Title: Gonad versus intestine proteome from pools of five adult Caenorhabditis elegans (rows 1–361 of 1805)

Gonads and intestines were each dissected from adult wild-type hermaphrodites and pooled five per sample before label-free mass spectrometry. The gonad holds germ cells from mitosis through meiosis to oocytes. The intestine carries out digestion, nutrient uptake and lipid metabolism.

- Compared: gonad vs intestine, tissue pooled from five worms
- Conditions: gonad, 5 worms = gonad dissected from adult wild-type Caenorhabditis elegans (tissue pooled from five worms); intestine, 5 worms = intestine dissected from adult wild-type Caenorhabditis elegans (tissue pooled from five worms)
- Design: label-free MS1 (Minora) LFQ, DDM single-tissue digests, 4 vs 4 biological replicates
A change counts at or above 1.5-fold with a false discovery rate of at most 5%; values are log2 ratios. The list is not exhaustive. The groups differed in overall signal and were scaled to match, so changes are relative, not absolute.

Of 2724 proteins tested, 787 were higher and 1018 lower in “gonad, 5 worms” than in “intestine, 5 worms”.

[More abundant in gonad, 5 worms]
gene	protein_name	log2_fold_change
hmg-5	HMG box-containing protein 5	+6.9
mcm-2	DNA replication licensing factor MCM2	+5.6
CELE_F55F10.1	Midasin	+5.5
hrde-1	Argonaute protein hrde-1	+5.5
scc-3	Cohesin subunit scc-3	+5.4
hpo-40	Hypersensitive to pore-forming toxin protein 40	+5.4
xpo-2	Exportin-2	+5.3
utp-20	DRIM domain-containing protein	+5.3
hcf-1	Host cell factor homolog hcf-1	+5.2
puf-3	PUM-HD domain-containing protein	+5.1
hsr-9	Protein hsr-9	+5.1
cyk-7	Cytokinesis defective protein 7	+5.0
rpc-1	DNA-directed RNA polymerase subunit	+5.0
zyg-12	Zygote defective protein 12	+4.9
CELE_W05F2.6	RRM domain-containing protein	+4.8
mcm-3	DNA replication licensing factor MCM3	+4.8
puf-5	Pumilio domain-containing protein 5	+4.8
C37H5.5	Nucleolar complex protein 3 homolog	+4.8
npp-15	Nuclear pore complex protein 15	+4.8
cul-1	Cullin-1	+4.8
npp-21	Nuclear Pore complex Protein	+4.7
nprt-1	Nicotinate phosphoribosyltransferase	+4.6
rpc-2	DNA-directed RNA polymerase subunit beta	+4.6
pgl-3	Guanyl-specific ribonuclease pgl-3	+4.6
acin-1	ACINus (Mammalian Apoptotic Chromatin condensation Inducer in the Nucleus) homolog	+4.6
CELE_H35B03.2	Ribonuclease P protein subunit p30	+4.4
rme-2	EGF-like domain-containing protein	+4.4
skih-2	SKI (Yeast SuperKIller) Helicase homolog	+4.3
CELE_F18C12.3	Serum response factor-binding protein 1	+4.3
spot-1	Putative methyltransferase spot-1	+4.3
ddx-23	RNA helicase	+4.3
emb-5	Suppressor of Ty 6 homolog	+4.2
rfc-2	AAA domain-containing protein	+4.2
ddx-52	ATP-dependent RNA helicase	+4.2
B0238.11	HMG box domain-containing protein	+4.2
dis-3	Probable exosome complex exonuclease RRP44	+4.2
npp-6	Nuclear Pore complex Protein	+4.2
pnn-1	Pinin_SDK_memA domain-containing protein	+4.2
nmy-2	Non-muscle MYosin	+4.1
CELE_Y94H6A.5	RNA helicase	+4.1
mex-1	Muscle EXcess	+4.1
CELE_F58B3.4	NUC153 domain-containing protein	+4.1
disl-2	DIS3-like exonuclease 2	+4.0
tofu-6	Embryonic developmental protein tofu-6	+4.0
unc-132	AAA_28 domain-containing protein	+3.9
mtr-4	mRNA transport homolog 4	+3.9
glh-2	ATP-dependent RNA helicase glh-2	+3.9
zwl-1	Protein zwilch homolog	+3.9
nono-1	NONO (Conserved nuclear protein, aka PSF) homolog	+3.9
C27B7.5	CCHC-type domain-containing protein	+3.8
prp-6	Pre-mRNA-processing factor 6	+3.8
immt-2	MICOS complex subunit MIC60-2	+3.8
ppfr-2	Protein Phosphatase Four Regulatory subunit	+3.8
zfr-1	DZF domain-containing protein	+3.8
tppp-1	Tubulin polymerization-promoting protein homolog	+3.8
cdc-73	Cell division cycle protein 73	+3.7
CELE_F30A10.9	PINc domain-containing protein	+3.7
CELE_F57B10.8	Activator of basal transcription 1	+3.7
CELE_F56F11.4	AAA domain-containing protein	+3.7
sut-2	Zinc finger CCCH domain-containing protein 14	+3.7
elpc-3	Elongator complex protein 3	+3.7
CELE_W07E11.1	glutamate synthase (NADH)	+3.7
hrpf-2	RRM domain-containing protein	+3.7
edc-3	DFDF domain-containing protein	+3.7
aass-1	Lysine ketoglutarate reductase	+3.7
wago-4	Argonaute protein wago-4	+3.6
let-418	Protein let-418	+3.6
npp-1	Nup54 domain-containing protein	+3.6
cul-3	Cullin-3	+3.6
nduf-2.2	Complex I-49kD	+3.6
alh-6	Multifunctional fusion protein	+3.6
ZC262.2	Uncharacterized protein ZC262.2	+3.6
prp-17	WD_REPEATS_REGION domain-containing protein	+3.6
nol-10	NUC153 domain-containing protein	+3.6
smu-1	Smu-1 suppressor of mec-8 and unc-52 protein	+3.6
nol-6	Nucleolar protein 6	+3.6
CELE_ZK792.5	Nucleolar protein 9	+3.6
exos-9	Exosome complex component RRP45	+3.6
rbm-22	Pre-mRNA-splicing factor RBM22	+3.5
mog-4	Probable pre-mRNA-splicing factor ATP-dependent RNA helicase mog-4	+3.5
syf-1	SYF pre-mRNA splicing factor homolog	+3.5
symk-1	SYMpleKin cleavage and polyadenylation factor	+3.5
CELE_W07E6.2	NLE domain-containing protein	+3.5
mac-1	Protein mac-1	+3.5
npp-24	Protein npp-24	+3.5
ntl-3	NOT2_3_5 domain-containing protein	+3.5
CELE_F48E3.4	Peptidase S1 domain-containing protein	+3.5
dim-1	Disorganized muscle protein 1	+3.5
rbd-1	RBD (RNA binding domain) protein	+3.5
ddx-19	RNA helicase	+3.5
CELE_Y17G7B.12	RNA exonuclease 4	+3.4
mcm-4	DNA replication licensing factor mcm-4	+3.4

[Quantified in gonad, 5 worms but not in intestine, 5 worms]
gene	description	replicates_detected
sel-13	Suppressor/Enhancer of Lin-12	4/4
mcm-7	DNA replication licensing factor MCM7	4/4
ani-2	Anillin-like protein 2	4/4
morc-1	ATPase morc-1	4/4
rod-1	Kinetochore-associated protein rod-1	4/4
spd-5	Spindle-defective protein 5	4/4
ppw-2	Piwi-like protein	4/4
smc-4	Structural maintenance of chromosomes protein 4	4/4
lotr-1	Lotus (LOTUS) and TudoR domain containing	4/4
CELE_F13D12.5	Transmembrane protein	4/4
let-502	Rho-associated protein kinase let-502	4/4
hil-4	Histone H1.4	4/4
drh-3	Dicer Related Helicase	4/4
syp-4	Synaptonemal complex protein 4	4/4
htp-1	HORMA domain-containing protein	4/4
msh-6	DNA mismatch repair protein	4/4
unc-87	Protein unc-87	4/4
CELE_K08F4.3	Translocon-associated protein subunit beta	4/4
CELE_F54E12.2	Transcription termination factor 2	4/4
CELE_H14E04.2	Nucleoside phosphorylase domain-containing protein	4/4
tbh-1	Tyramine beta-hydroxylase	4/4
him-1	Structural maintenance of chromosomes protein 1	4/4
sax-7	Fibronectin type-III domain-containing protein	4/4
rnp-8	RRM domain-containing protein	4/4
gld-2	Poly(A) RNA polymerase gld-2	4/4
ani-1	Anillin-like protein 1	4/4
jhdm-1	JmjC domain-containing histone demethylation protein 1	4/4
cids-2	CID domain-containing protein	4/4
npp-2	Nuclear pore complex protein Nup85	4/4
riok-1	Serine/threonine-protein kinase RIO1	4/4
mel-28	Protein mel-28	4/4
myo-3	Myosin-3	4/4
CELE_Y54G11A.3	RNA helicase	4/4
cyp-31a2	CYtochrome P450 family	4/4
ego-1	RNA-directed RNA polymerase	4/4
rnp-6	Poly(U)-binding-splicing factor rnp-6	4/4
let-611	DNA-directed RNA polymerase III subunit RPC3	4/4
rfc-4	Replication factor C subunit 4	4/4
CELE_T21B10.4	Uncharacterized protein	4/4
perm-1	PERMeable eggshell	4/4
cids-1	CID domain-containing protein 1	4/4
npp-22	Nucleoporin ndc-1	4/4
msh-2	DNA_MISMATCH_REPAIR_2 domain-containing protein	4/4
csc-1	Chromosome segregation and cytokinesis defective protein 1	4/4
cyn-9	Peptidyl-prolyl cis-trans isomerase 9	4/4
C46A5.6	Uncharacterized protein	4/4
htp-3	HORMA domain-containing protein	4/4
syp-3	Synaptonemal complex protein 3	4/4
CELE_R74.8	RING-type domain-containing protein	4/4
syx-4	Putative syntaxin-4	4/4
ulp-2	Ubiquitin-like protease 2	4/4
his-74	Histone H3.3-like type 2	4/4
scc-2	Nipped-B-like protein scc-2	4/4
htp-2	HORMA domain-containing protein	4/4
hcp-1	HoloCentric chromosome binding Protein	4/4
dnj-23	J domain-containing protein	4/4
inx-9	Innexin	4/4
CELE_Y111B2A.3	Helicase sen1	4/4
puf-11	PUM-HD domain-containing protein	4/4
CELE_Y48A6C.4	Ipi1_N domain-containing protein	4/4
B0464.6	Uncharacterized protein B0464.6	4/4
smc-5	Structural maintenance of chromosomes protein 5	4/4
rad-50	DNA repair protein rad-50	4/4
tpxl-1	TPX2 (Targeting Protein for Xenopus Klp2)-Like	4/4
bmk-1	Kinesin-like protein	4/4
CELE_T22C1.6	Transport and Golgi organization protein 1 homolog	4/4
fmo-4	Flavin-containing monooxygenase	4/4
lin-5	Spindle apparatus protein lin-5	4/4
parn-2	PARN (Poly(A)-specific RiboNuclease) homolog	4/4
rha-1	ATP-dependent RNA helicase A	4/4
bub-1	Mitotic checkpoint serine/threonine-protein kinase bub-1	4/4
gtf-2H2C	General transcription factor IIH subunit 2	4/4
W09C3.4	Probable DNA-directed RNA polymerase III subunit RPC6	4/4
frg-1	Protein FRG1 homolog	4/4
evl-14	Cnd1 domain-containing protein	4/4
mip-1	Meg-3 Interacting Protein	4/4
syp-6	Thyroid receptor-interacting protein 11	4/4
snrp-40.2	WD_REPEATS_REGION domain-containing protein	4/4
rrp-8	Ribosomal RNA-processing protein 8	4/4
CELE_F01G4.4	CNH domain-containing protein	4/4
rfc-3	RFC (DNA replication factor) family	4/4
CELE_D2030.7	C2H2-type domain-containing protein	4/4
clpf-1	Protein clpf-1	4/4
inx-14	Innexin-14	4/4
sdz-27	SKN-1 Dependent Zygotic transcript	4/4

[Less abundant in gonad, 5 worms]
gene	name	log2_fold_change
ifc-2	Intermediate filament protein ifc-2	-11.9
nep-17	NEPrilysin metallopeptidase family	-10.3
acs-22	Fatty Acid CoA Synthetase family	-9.5
ugt-26	UDP-glucuronosyltransferase	-9.3
pmp-5	ABC transmembrane type-1 domain-containing protein	-9.2
vwa-8	VWFA domain-containing protein	-8.8
ugt-46	Putative UDP-glucuronosyltransferase ugt-46	-8.5
hpo-34	ZM domain-containing protein	-8.3
unc-70	Spectrin beta chain	-8.3
nrfl-1	Na(+)/H(+) exchange regulatory cofactor-like protein nrfl-1	-8.3
cyp-35c1	CYtochrome P450 family	-8.2
folt-2	Folate-like transporter 2	-8.1
Y54F10AM.8	Putative phospholipase B-like 3	-8.1
fard-1	Fatty acyl-CoA reductase	-8.0
lron-7	LRRCT domain-containing protein	-7.9
C18B2.5	G domain-containing protein	-7.9
gldc-1	Glycine cleavage system P protein	-7.7
CELE_Y7A5A.1	FAD-binding PCMH-type domain-containing protein	-7.7
asp-13	Peptidase A1 domain-containing protein	-7.6
elo-2	Long chain fatty acid elongase 2	-7.5
B0395.3	Carn_acyltransf domain-containing protein	-7.4
CELE_T12B3.3	GP-PDE domain-containing protein	-7.3
elo-5	Long chain fatty acid elongase 5	-7.2
slc-25a10	Mitochondrial dicarboxylate carrier	-7.2
nuc-1	Deoxyribonuclease-2	-7.2
apy-1	Apyrase apy-1	-7.1
fat-7	Delta(9)-fatty-acid desaturase fat-7	-7.1
CELE_Y105C5B.15	Purple acid phosphatase	-6.9
dhs-30	Rhodanese domain-containing protein	-6.9
dhrs-4	Dehydrogenase/reductase SDR family member 4	-6.8
acox-1.1	Acyl-coenzyme A oxidase acox-1.1	-6.8
ugt-62	UDP-glucuronosyltransferase	-6.6
fat-4	Delta(5) fatty acid desaturase fat-4	-6.6
fat-6	Delta(9)-fatty-acid desaturase fat-6	-6.6
elo-6	Long chain fatty acid elongase 6	-6.6
acds-10	ACaD (ACAD, acyl-CoA Dehydrogenase) Sequence homolog	-6.6
CELE_K06G5.1	VWFA domain-containing protein	-6.4
fat-2	Delta(12) fatty acid desaturase fat-2	-6.3
atn-1	Alpha-actinin, sarcomeric	-6.3
act-5	Actin	-6.3
dnj-7	J domain-containing protein	-6.3
cest-25	COesterase domain-containing protein	-6.3
sptl-1	Serine palmitoyltransferase 1	-6.2
CELE_F28H7.3	Lipase_3 domain-containing protein	-6.2
acox-1.2	Acyl-coenzyme A oxidase acox-1.2	-6.2
vha-15	Probable V-type proton ATPase subunit H 2	-6.1
acl-1	Putative 1-acyl-sn-glycerol-3-phosphate acyltransferase acl-1	-6.1
cytb-5.1	Cytochrome b5 heme-binding domain-containing protein	-6.0
cdr-2	CaDmium Responsive	-6.0
lin-10	Protein lin-10	-6.0
ugt-22	UDP-glucuronosyltransferase	-6.0
vha-16	V-type proton ATPase subunit	-6.0
decr-1.1	Uncharacterized oxidoreductase F53C11.3	-5.9
ugt-23	UDP-glucuronosyltransferase	-5.8
mct-4	MFS_4 domain-containing protein	-5.8
abts-1	Anion exchange protein	-5.7
K11H3.3	Putative tricarboxylate transport protein, mitochondrial	-5.6
vha-12	V-type proton ATPase subunit B 1	-5.6
CELE_Y37E11AM.3	3-dehydrosphinganine reductase	-5.6
vha-8	V-type proton ATPase subunit E	-5.6
sft-4	Surfeit locus protein 4 homolog	-5.6
dhs-25	DeHydrogenases, Short chain	-5.6
hmt-1	Heavy metal tolerance factor 1	-5.5
alg-1	Protein argonaute	-5.4
vha-14	V-type proton ATPase subunit D	-5.4
ugt-49	UDP-glucuronosyltransferase	-5.4
lys-8	LYSozyme	-5.4
rhr-1	Ammonium_transp domain-containing protein	-5.4
ads-1	Alkyldihydroxyacetonephosphate synthase	-5.4
asp-14	Peptidase A1 domain-containing protein	-5.4
dhs-3	Protein dhs-3	-5.4
spc-1	SPeCtrin	-5.3
vha-1	V-type proton ATPase 16 kDa proteolipid subunit c 1	-5.3
rskn-2	Putative ribosomal protein S6 kinase alpha-2	-5.3
tag-10	Protein TolB	-5.3
ucr-2.1	Ubiquinol-Cytochrome c oxidoReductase complex	-5.2
immt-1	MICOS complex subunit MIC60-1	-5.2
CELE_F56A11.5	MOSC domain-containing protein	-5.2
msi-1	RNA-binding protein Musashi homolog 1	-5.1
vha-13	V-type proton ATPase catalytic subunit A	-5.1
vem-1	Protein vem-1	-5.1
vha-10	Probable V-type proton ATPase subunit G	-5.1
unc-44	AO66 ankyrin	-5.1
nlt-1	Non-specific lipid-transfer protein-like 1	-5.0
cdr-6	CaDmium Responsive	-5.0
vha-2	V-type proton ATPase 16 kDa proteolipid subunit c 3	-5.0
cpz-2	cathepsin X	-5.0
lys-4	LYSozyme	-5.0
vha-9	Probable V-type proton ATPase subunit F	-5.0
endu-2	Endoribonuclease	-4.9
CELE_R09F10.1	Papain family cysteine protease	-4.9
CELE_T09B4.8	Alanine--glyoxylate aminotransferase 2, mitochondrial	-4.9

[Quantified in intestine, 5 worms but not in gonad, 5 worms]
gene_name	protein	replicates_detected
ctsa-2	Carboxypeptidase	4/4
CELE_T25C12.3	C-type LECtin	4/4
vha-6	V-type proton ATPase 116 kDa subunit a 3	4/4
CELE_R193.2	VWFA domain-containing protein	4/4
CELE_Y16B4A.2	Carboxypeptidase	4/4
pcp-3	Prolyl Carboxy Peptidase like	4/4
T16G12.1	Putative aminopeptidase-2	4/4
CELE_R09H10.5	EGF-like domain-containing protein	4/4
nep-22	NEPrilysin metallopeptidase family	4/4
cua-1	P-type Cu(+) transporter	4/4
ctsa-3.1	Serine carboxypeptidase ctsa-3.1	4/4
pept-1	Peptide transporter family 1	4/4
eps-8	SH3 domain-containing protein	4/4
F56F10.1	Putative serine protease F56F10.1	4/4
irg-7	Protein irg-7	4/4
pho-1	Intestinal acid phosphatase	4/4
ifp-1	Intermediate filament protein ifp-1	4/4
CELE_F54E2.1	CUB_2 domain-containing protein	4/4
haf-9	ABC-type antigen peptide transporter	4/4
pmp-1	Peroxisomal Membrane Protein related	4/4
ifd-1	Intermediate filament protein ifd-1	4/4
ifc-1	Intermediate filament protein ifc-1	4/4
C26B9.5	Serine protease K12H4.7	4/4
ech-3	Enoyl-CoA Hydratase	4/4
C12D12.1	IgGFc_binding domain-containing protein	4/4
ifd-2	Intermediate filament protein ifd-2	4/4
pgp-6	p-GlycoProtein related	4/4
haf-4	ABC-type antigen peptide transporter	4/4
CELE_F49E2.2	SH3 domain-containing protein	4/4
CELE_F46G10.1	BTB domain-containing protein	4/4
C49C3.4	EGF-like domain-containing protein	4/4
pcp-1	Putative serine protease pcp-1	4/4
ifo-1	Intermediate Filament Organize	4/4
hum-5	Heavy chain, Unconventional Myosin	4/4
CELE_K08D8.6	CUB_2 domain-containing protein	4/4
pgp-2	p-GlycoProtein related	4/4
itx-1	InTestinal NeureXin-like	4/4
cyp-25a2	CYtochrome P450 family	4/4
C18E9.5	Conserved domain protein	4/4
pycr-1	pyrroline-5-carboxylate reductase	4/4
CELE_W05H9.1	Lysosome-Related Organelle protein	4/4
CELE_R08E3.1	EGF-like domain-containing protein	4/4
CELE_Y49E10.16	Lipase_3 domain-containing protein	4/4
CELE_F37C4.6	Amino_oxidase domain-containing protein	4/4
nrf-6	Nose resistant to fluoxetine protein 6	4/4
C03F11.3	Uncharacterized protein C03F11.3	4/4
CELE_T05C3.6	PLD phosphodiesterase domain-containing protein	4/4
cah-5	Putative carbonic anhydrase 5	4/4
CELE_T21C9.6	Phosphoenolpyruvate synthase	4/4
faah-3	Amidase domain-containing protein	4/4
inx-16	Innexin-16	4/4
C29F3.7	CUB_2 domain-containing protein	4/4
ugt-29	glucuronosyltransferase	4/4
pbo-1	EF-hand domain-containing protein	4/4
cdr-4	CaDmium Responsive	4/4
C05D2.8	DUF3598 domain-containing protein	4/4
hum-4	Heavy chain, Unconventional Myosin	4/4
pgp-9	p-GlycoProtein related	4/4
tre-3	Trehalase	4/4
nspg-9	Nematode Specific Peptide family	4/4
C31H5.6	BAAT/acyl-CoA thioester hydrolase protein	4/4
ugt-16	UDP-glucuronosyltransferase	4/4
CELE_F21D5.3	Plastocyanin-like domain-containing protein	4/4
C39H7.4	MARVEL domain-containing protein	4/4
CELE_Y39B6A.1	Histidine-rich glycoprotein-like	4/4
acl-7	Dihydroxyacetone phosphate acyltransferase	4/4
CELE_T08B1.1	MFS domain-containing protein	4/4
ctsa-4.2	Carboxypeptidase	4/4
aman-2	Alpha-mannosidase	4/4
CELE_Y73B6BL.31	TPT domain-containing protein	4/4
pgp-1	Multidrug resistance protein pgp-1	4/4
sec-22	Yeast SEC homolog	4/4
abhd-3.2	Protein abhd-3.2	4/4
prx-11	PeRoXisome assembly factor	4/4
cyp-37a1	CYtochrome P450 family	4/4
CELE_T25G12.6	VWFA domain-containing protein	4/4
C49A9.9	FHA domain-containing protein	4/4
CELE_T01D3.6	IgGFc-binding protein-like	4/4
pmp-4	Peroxisomal Membrane Protein related	4/4
hum-8	Myosin motor domain-containing protein	4/4
CELE_Y47G6A.5	Tyrosine-protein kinase	4/4
ptr-24	SSD domain-containing protein	4/4
gcp-2.1	Glutamate carboxypeptidase 2 homolog	4/4
gfi-1	GEI-4 (Four) Interacting protein	4/4
pcp-4	Prolyl Carboxy Peptidase like	4/4
nhx-2	Na(+)/H(+) exchanger protein 2	4/4
inx-15	Innexin	4/4
acs-7	Acyl-CoA synthetase 7	4/4
cpt-5	Carn_acyltransf domain-containing protein	4/4
CELE_F58A6.1	Delta(3,5)-Delta(2,4)-dienoyl-CoA isomerase, mitochondrial	4/4
prx-14	Peroxisomal membrane protein PEX14	4/4
CELE_T24C12.3	PfkB domain-containing protein	4/4

Proteins higher in gonad include DNA replication licensing factors (mcm-2, mcm-3, mcm-7), cohesin and condensin subunits, and germline small-RNA and P-granule factors such as hrde-1, ppw-2, ego-1, drh-3 and pgl-3. The yolk receptor rme-2, which oocytes use to take up yolk, is also higher in gonad. Proteins higher in intestine include the intermediate filament ifc-2, UDP-glucuronosyltransferases, the peptide transporter pept-1, fatty-acid elongases and the desaturase fat-7.